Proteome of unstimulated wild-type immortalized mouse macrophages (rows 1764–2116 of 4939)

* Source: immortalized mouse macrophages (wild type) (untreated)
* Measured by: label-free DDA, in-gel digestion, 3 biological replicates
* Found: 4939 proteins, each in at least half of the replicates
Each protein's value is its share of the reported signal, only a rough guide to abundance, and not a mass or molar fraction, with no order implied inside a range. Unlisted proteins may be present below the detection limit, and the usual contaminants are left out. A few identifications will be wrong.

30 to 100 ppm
* Aarsd1 [Q3THG9]
* Abcb7 [Q61102]
* Abcd3 [P55096]
* Abcf3 [Q8K268]
* Abi1 [Q8CBW3]
* Acot7 [Q91V12]
* Acsl5 [Q8JZR0]
* Adpgk [Q8VDL4]
* Akirin2 [B1AXD8]
* Akr1e2 [Q9DCT1]
* Akt1 [P31750]
* Alcam [Q61490]
* Aldh16a1 [Q571I9]
* Aldh4a1 [Q8CHT0]
* Ap3m1 [Q9JKC8]
* Ap4m1 [Q9JKC7]
* Apbb1ip [Q8R5A3]
* Apoe [P08226]
* Arfgap2 [Q99K28]
* Arhgap17 [Q3UIA2]
* Arhgap45 [Q3TBD2]
* Arl3 [Q9WUL7]
* Arl8a [Q8VEH3]
* Armc1 [Q9D7A8]
* Ascc1 [Q9D8Z1]
* Asrgl1 [Q8C0M9]
* Atad1 [Q9D5T0]
* Atg5 [Q99J83]
* Atox1 [O08997]
* Atp13a1 [Q9EPE9]
* Atp1a3 [Q6PIC6]
* Atp5f1e [P56382]
* Atp5mk [Q78IK2]
* Aurkb [O70126]
* B2m [P01887]
* Bcas2 [Q9D287]
* Bccip [Q9CWI3]
* Bnip1 [Q6QD59]
* Bola1 [Q9D8S9]
* Bola2 [Q8BGS2]
* Brap [Q99MP8]
* Bri3bp [Q8BXV2]
* Bsg [P18572]
* Btk [P35991]
* Calu [O35887]
* Casp8 [O89110]
* Cbr2 [P08074]
* Cdc23 [Q8BGZ4]
* Cdk2 [P97377]
* Cdk9 [Q99J95]
* Celf2 [Q9Z0H4]
* Cep43 [Q66JX5]
* Cep55 [Q8BT07]
* Cfdp1 [O88271]
* Chchd3 [Q9CRB9]
* Chmp4b [Q9D8B3]
* Chtop [Q9CY57]
* Ckb [Q04447]
* Clcc1 [Q99LI2]
* Clns1a [Q61189]
* Clpp [O88696]
* Clptm1 [Q8VBZ3]
* Clta [O08585]
* Cmas [Q99KK2]
* Cmpk2 [Q3U5Q7]
* Cnpy2 [Q9QXT0]
* Commd2 [Q8BXC6]
* Copz1 [P61924]
* Cpsf1 [Q9EPU4]
* Cpt2 [P52825]
* Crk [Q64010]
* Crkl [P47941]
* Cstf1 [Q99LC2]
* Ctnna1 [P26231]
* Ctr9 [Q62018]
* Cttnbp2nl [Q99LJ0]
* Cyba [Q61462]
* Dbnl [Q62418]
* Dcaf1 [Q80TR8]
* Dcakd [Q8BHC4]
* Ddx54 [Q8K4L0]
* Dhdh [Q9DBB8]
* Dhrs7 [Q9CXR1]
* Dhx30 [Q99PU8]
* Dhx36 [Q8VHK9]
* Dhx8 [A2A4P0]
* Dimt1 [Q9D0D4]
* Dip2b [Q3UH60]
* Dnajc24 [Q91ZF0]
* Dnajc9 [Q91WN1]
* Dock10 [Q8BZN6]
* Dph1 [Q5NCQ5]
* Dtymk [P97930]
* Dynlrb1 [P62627]
* Eef1e1 [Q9D1M4]
* Eif2b1 [Q99LC8]
* Eif2b2 [Q99LD9]
* Eif4a2 [P10630]
* Eloc [P83940]
* Emb [P21995]
* Emd [O08579]
* Eno3 [P21550]
* Ep300 [B2RWS6]
* Epb41 [P48193]
* Espl1 [P60330]
* Exoc2 [Q9D4H1]
* Exosc10 [P56960]
* Exosc4 [Q921I9]
* Exosc7 [Q9D0M0]
* Fabp3 [P11404]
* Fam162a [Q9D6U8]
* Fiz1 [Q9WTJ4]
* Fkbp8 [O35465]
* Fnbp1 [Q80TY0]
* Gatad2a [Q8CHY6]
* Gatad2b [Q8VHR5]
* Gbp2 [Q9Z0E6]
* Gdpd1 [Q9CRY7]
* Gga2 [Q6P5E6]
* Gipc1 [Q9Z0G0]
* Gk [Q64516]
* Glg1 [Q61543]
* Glyr1 [Q922P9]
* Gmpr2 [Q99L27]
* Gna13 [P27601]
* Gnai3 [Q9DC51]
* Gss [P51855]
* Gtf2f1 [Q3THK3]
* Gys1 [Q9Z1E4]
* H2-K1 [P01901]
* H6pd [Q8CFX1]
* Hadh [Q61425]
* Hdac2 [P70288]
* Hnrnpdl [Q9Z130]
* Hpf1 [Q8CFE2]
* Hpgds [Q9JHF7]
* Hspa13 [Q8BM72]
* Ik [Q9Z1M8]
* Imp3 [Q921Y2]
* Impa2 [Q91UZ5]
* Ints7 [Q7TQK1]
* Irf2bp2 [E9Q1P8]
* Isoc1 [Q91V64]
* Itga5 [P11688]
* Kcnab2 [P62482]
* Kdm1a [Q6ZQ88]
* Kif15 [Q6P9L6]
* Kif2a [P28740]
* Kpna6 [O35345]
* Larp4b [Q6A0A2]
* Las1l [A2BE28]
* Lpxn [Q99N69]
* Lrrc20 [Q8CI70]
* Lrrc57 [Q9D1G5]
* Lsm2 [O35900]
* Mak16 [Q8BGS0]
* Man2a1 [P27046]
* Mavs [Q8VCF0]
* Mbnl1 [Q9JKP5]
* Mcl1 [P97287]
* Metap1 [Q8BP48]
* Mettl16 [Q9CQG2]
* Mms19 [Q9D071]
* Mmtag2 [Q99LX5]
* Mphosph10 [Q810V0]
* Mrpl15 [Q9CPR5]
* Mrpl39 [Q9JKF7]
* Mrpl9 [Q99N94]
* Mrps23 [Q8VE22]
* Mtarc2 [Q922Q1]
* Mtnd1 [P03888]
* Mtx1 [P47802]
* Napg [Q9CWZ7]
* Ncdn [Q9Z0E0]
* Ndrg3 [Q9QYF9]
* Ndufaf2 [Q59J78]
* Ndufaf7 [Q9CWG8]
* Ndufb4 [Q9CQC7]
* Ndufs7 [Q9DC70]
* Ndufv2 [Q9D6J6]
* Necap2 [Q9D1J1]
* Nfatc2 [Q60591]
* Nit1 [Q8VDK1]
* Noc2l [Q9WV70]
* Nol10 [Q5RJG1]
* Nol11 [Q8BJW5]
* Nop53 [Q8BK35]
* Nptn [P97300]
* Nsa2 [Q9CR47]
* Nt5c [Q9JM14]
* Nt5c3b [Q3UFY7]
* Nudcd1 [Q6PIP5]
* Nudcd2 [Q9CQ48]
* Nudt19 [P11930]
* Nudt9 [Q8BVU5]
* Nup35 [Q8R4R6]
* Nup58 [Q8R332]
* Nup62 [Q63850]
* Nup88 [Q8CEC0]
* Orc1 [Q9Z1N2]
* Orc2 [Q60862]
* Pafah1b2 [Q61206]
* Pald1 [P70261]
* Papola [Q61183]
* Parp2 [O88554]
* Parp3 [Q3ULW8]
* Pcca [Q91ZA3]
* Pcyt2 [Q922E4]
* Pdap1 [Q3UHX2]
* Pdcd5 [P56812]
* Pfdn1 [Q9CWM4]
* Pfdn2 [O70591]
* Pfdn5 [Q9WU28]
* Pgam5 [Q8BX10]
* Pi4ka [E9Q3L2]
* Plekho2 [Q8K124]
* Plk1 [Q07832]
* Plod1 [Q9R0E2]
* Plrg1 [Q922V4]
* Pnpt1 [Q8K1R3]
* Pold2 [O35654]
* Polr1c [P52432]
* Polr3f [Q921X6]
* Pon3 [Q62087]
* Ppan [Q91YU8]
* Ppif [Q99KR7]
* Ppih [Q9D868]
* Ppp1r10 [Q80W00]
* Ppp2r1b [Q7TNP2]
* Ppp4c [P97470]
* Ppp6c [Q9CQR6]
* Prim1 [P20664]
* Prkaa1 [Q5EG47]
* Prmt3 [Q922H1]
* Prpf38b [Q80SY5]
* Psap [Q61207]
* Psmb10 [O35955]
* Psmd9 [Q9CR00]
* Psmf1 [Q8BHL8]
* Psmg2 [Q9EST4]
* Psmg3 [Q9CZH3]
* Psmg4 [P0C7N9]
* Ptgr2 [Q8VDQ1]
* Ptpn12 [P35831]
* Ptrh2 [Q8R2Y8]
* Pura [P42669]
* Pwp1 [Q99LL5]
* Pxk [Q8BX57]
* Rab24 [P35290]
* Racgap1 [Q9WVM1]
* Rad23a [P54726]
* Rae1 [Q8C570]
* Raf1 [Q99N57]
* Rap1a [P62835]
* Rars2 [Q3U186]
* Rasa3 [Q60790]
* Rassf2 [Q8BMS9]
* Rassf4 [Q8CB96]
* Rbm12 [Q8R4X3]
* Rbm15 [Q0VBL3]
* Rbm3 [O89086]
* Rbpj [P31266]
* Rcl1 [Q9JJT0]
* Rfc1 [P35601]
* Rmdn3 [Q3UJU9]
* Rnps1 [Q99M28]
* Rpia [P47968]
* Rps27l [Q6ZWY3]
* Rraga [Q80X95]
* Rrm2 [P11157]
* Rrp1b [Q91YK2]
* Rsad2 [Q8CBB9]
* Scamp3 [O35609]
* Scrib [Q80U72]
* Sdhc [Q9CZB0]
* Sec61a1 [P61620]
* Sephs1 [Q8BH69]
* Shq1 [Q7TMX5]
* Sin3a [Q60520]
* Slc1a5 [P51912]
* Slc25a1 [Q8JZU2]
* Slc25a10 [Q9QZD8]
* Smpd4 [Q6ZPR5]
* Smpdl3b [P58242]
* Smyd5 [Q3TYX3]
* Snx30 [Q8CE50]
* Spag5 [Q7TME2]
* Spcs3 [Q6ZWQ7]
* Sptlc2 [P97363]
* Sri [Q6P069]
* Ssbp1 [Q9CYR0]
* Stard7 [Q8R1R3]
* Stat5a [P42230]
* Stau1 [Q9Z108]
* Stk10 [O55098]
* Stub1 [Q9WUD1]
* Stx12 [Q9ER00]
* Stx4 [P70452]
* Stxbp3 [Q60770]
* Surf6 [P70279]
* Synj1 [Q8CHC4]
* Tbc1d22a [Q8R5A6]
* Tbca [P48428]
* Tbrg4 [Q91YM4]
* Tex10 [Q3URQ0]
* Thada [A8C756]
* Thbs1 [P35441]
* Timm13 [P62075]
* Tk1 [P04184]
* Tm9sf3 [Q9ET30]
* Tmed2 [Q9R0Q3]
* Tmem109 [Q3UBX0]
* Tmx1 [Q8VBT0]
* Tnfaip8l2 [Q9D8Y7]
* Tns3 [Q5SSZ5]
* Tom1 [O88746]
* Top2b [Q64511]
* Tpm4 [Q6IRU2]
* Trappc3 [O55013]
* Trappc4 [Q9ES56]
* Trappc5 [Q9CQA1]
* Trmt112 [Q9DCG9]
* Ttc27 [Q8CD92]
* Tubg1 [P83887]
* Txndc12 [Q9CQU0]
* Txndc17 [Q9CQM5]
* Ubap2 [Q91VX2]
* Ubr3 [Q5U430]
* Ufd1 [P70362]
* Uqcr10 [Q8R1I1]
* Usp10 [P52479]
* Usp19 [Q3UJD6]
* Usp25 [P57080]
* Utp4 [Q8R2N2]
* Vac14 [Q80WQ2]
* Vav3 [Q9R0C8]
* Vcpip1 [Q8CDG3]
* Vipas39 [Q8BGQ1]
* Vps16 [Q920Q4]
* Vps18 [Q8R307]
* Vps41 [Q5KU39]
* Vps51 [Q3UVL4]
* Vps52 [Q8C754]
* Vps53 [Q8CCB4]
* Washc2 [Q6PGL7]
* Wdfy2 [Q8BUB4]
* Wdr18 [Q4VBE8]
* Wdr48 [Q8BH57]
* Wdr5 [P61965]
* Xpnpep3 [B7ZMP1]
* Xpo4 [Q9ESJ0]
* Zc3h11a [Q6NZF1]
* Zmpste24 [Q80W54]